# rpl2001 (Large ribosomal subunit protein eL20A), Schizosaccharomyces pombe [P0CT68]

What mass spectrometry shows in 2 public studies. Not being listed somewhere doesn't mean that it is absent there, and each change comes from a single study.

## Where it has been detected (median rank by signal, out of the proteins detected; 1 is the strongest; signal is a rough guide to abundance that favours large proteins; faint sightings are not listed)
cultured cells — no. 610 of 1200 (1 study)

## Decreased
Schizosaccharomyces pombe whole-cell lysates | phosphate-free medium for 4 h vs before starvation | 1.6x
Schizosaccharomyces pombe whole-cell lysates | phosphate-free medium for 8 h vs before starvation | 2.5x
Schizosaccharomyces pombe whole-cell lysates | phosphate-free medium for 12 h vs before starvation | 3.2x
Schizosaccharomyces pombe whole-cell lysates | phosphate-free medium for 24 h vs before starvation | 4.4x